# cox-6b Cytochrome oxidase c subunit VIb in Caenorhabditis elegans

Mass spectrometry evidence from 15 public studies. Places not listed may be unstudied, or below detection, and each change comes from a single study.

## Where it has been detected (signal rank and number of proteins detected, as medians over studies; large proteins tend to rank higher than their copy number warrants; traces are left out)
* adult worm | rank 96 of 2100 (1 study)
* intestine | rank 330 of 2100 (1 study)
* whole organism | rank 510 of 4000 (6 studies, 160 to 1200)
* whole animal | rank 650 of 5000 (3 studies, 350 to 1100)
* gonad | rank 480 of 2500 (1 study)
* whole worm | rank 400 of 1400 (1 study)
* L4 larva | rank 440 of 1700 (1 study)

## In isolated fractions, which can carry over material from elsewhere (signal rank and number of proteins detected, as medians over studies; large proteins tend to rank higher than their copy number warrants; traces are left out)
* whole animal, polysomes | rank 310 of 2900 (1 study)
* whole-animal lysate, soluble fraction | rank 890 of 4000 (1 study)

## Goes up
* GCN1 mutant vs wild type, young — polysome fraction of Caenorhabditis elegans — 2.4x (n=3)
* urolithin A vs untreated — whole wild-type Caenorhabditis elegans nematodes — 2.2x (n=3)
* added Sip1 vs no added chaperone — insoluble fraction of lysate from non-synchronized hsp-17 deletion Caenorhabditis elegans heated at 37 °C — 2.7x (n=4)

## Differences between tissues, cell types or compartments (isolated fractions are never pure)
* gonad vs intestine, single-worm tissue — Caenorhabditis elegans — 2.1x lower (n=6)
* gonad vs intestine, tissue pooled from five worms — Caenorhabditis elegans — 3.3x lower (n=4)
* gonad vs intestine — Caenorhabditis elegans — 3.4x lower (n=3)